Mycobacterium tuberculosis echA10 Probable enoyl-CoA hydratase EchA10 (Enoyl hydrase) (Unsaturated acyl-CoA hydratase) (Crotonase)

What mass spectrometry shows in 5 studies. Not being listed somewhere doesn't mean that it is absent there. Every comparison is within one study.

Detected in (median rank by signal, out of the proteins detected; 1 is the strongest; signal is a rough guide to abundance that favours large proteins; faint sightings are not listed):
  cultured cells [rank 1400 of 2300 (4 studies, 1200 to 1600)]

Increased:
  Mycobacterium tuberculosis H37Ra cells grown in 7H9 medium with OADC | corramycin (0.125x MIC, 5 d) vs DMSO | 1.6-fold (n=4)

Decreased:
  Mycobacterium tuberculosis H37Rv cultured in Middlebrook 7H9 broth | DETA/NO (20 h) vs untreated | 1.8-fold (n=3)